== Os04g0594400 (OSJNBa0009P12.34 protein), Oryza sativa [A3AWZ8] ==

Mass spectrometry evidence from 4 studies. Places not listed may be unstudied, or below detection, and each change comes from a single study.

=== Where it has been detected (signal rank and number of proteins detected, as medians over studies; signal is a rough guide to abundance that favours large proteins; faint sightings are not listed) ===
  seed  #2000 of 6000 (1 study)
  seedling  #2100 of 4200 (1 study)
  leaf  #3900 of 7500 (3 studies, 1900 to 4500)